Title: abce-1, ABC transporter, class E in Caenorhabditis elegans

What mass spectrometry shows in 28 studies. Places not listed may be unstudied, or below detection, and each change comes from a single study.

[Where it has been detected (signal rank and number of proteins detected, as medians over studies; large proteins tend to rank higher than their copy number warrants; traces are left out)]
* whole animal | no. 490 of 4700 (4 studies, 230 to 570)
* whole body | no. 550 of 4900 (6 studies, 320 to 1200)
* larva | no. 470 of 3300 (1 study)
* young adult | no. 500 of 3000 (4 studies, 340 to 720)
* gonad | no. 520 of 2500 (1 study)
* whole organism | no. 670 of 4100 (6 studies, 620 to 830)
* L4 larva | no. 460 of 1700 (1 study)
* embryo | no. 510 of 1900 (1 study)
* dauer larva | no. 740 of 3100 (1 study)
* adult worm | no. 710 of 2100 (1 study)
* intestine | no. 820 of 2100 (1 study)
* whole worm | no. 810 of 1400 (1 study)

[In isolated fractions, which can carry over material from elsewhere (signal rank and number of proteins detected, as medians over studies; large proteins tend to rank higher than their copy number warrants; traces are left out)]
* whole-animal lysate, insoluble fraction | no. 290 of 2700 (1 study)
* whole animal, insoluble fraction | no. 480 of 3900 (1 study)
* whole-animal lysate, soluble fraction | no. 740 of 4000 (1 study)

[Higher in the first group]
* L3 larvae (exiting dauer) vs dauer larvae — whole daf-2(e1370) mutant Caenorhabditis elegans larvae — 1.9× (n=3)
* day 5 vs day 1 of adulthood, wild type — whole adult C. elegans worms — 1.6× (n=4)
* tif-1A RNAi vs control RNAi at adult day 12 — whole adult Caenorhabditis elegans worms fed E. coli HT115 — 1.6× (n=5)

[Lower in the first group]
* adult day 12 vs adult day 2, both control RNAi — whole adult Caenorhabditis elegans worms fed E. coli HT115 — 1.9× (n=5)

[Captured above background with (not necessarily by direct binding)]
* Sip1 pull-down vs pre-immune serum control, at 20 °C — antiserum co-immunoprecipitations from lysate of mixed-stage Caenorhabditis elegans worms — 2× (n=3)

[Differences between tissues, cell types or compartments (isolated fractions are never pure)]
* gonad vs intestine, single-worm tissue — Caenorhabditis elegans — 1.8× higher (n=6)
* gonad vs intestine, tissue pooled from five worms — Caenorhabditis elegans — 1.6× higher (n=4)